**At4g19720 Glycosyl hydrolase family protein with chitinase insertion domain, Arabidopsis thaliana**

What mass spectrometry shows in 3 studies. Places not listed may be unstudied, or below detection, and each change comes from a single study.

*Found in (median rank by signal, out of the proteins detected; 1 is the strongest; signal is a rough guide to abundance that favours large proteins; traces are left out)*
root	rank 3700 of 7800 (2 studies)

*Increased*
nitrogen starvation vs control with nitrogen [Arabidopsis thaliana Col-0 plants]: 6.8x (n=4)
nitrogen starvation vs control with nitrogen, in atg5 knockout [Arabidopsis thaliana plants]: 4.2x (n=4)
nitrogen starvation vs control with nitrogen, in atg7 knockout [Arabidopsis thaliana plants]: quantified only in atg7 N starvation (n=4)
nitrogen starvation vs control with nitrogen, in atg8 nine-gene mutant [Arabidopsis thaliana plants]: 3.9x (n=4)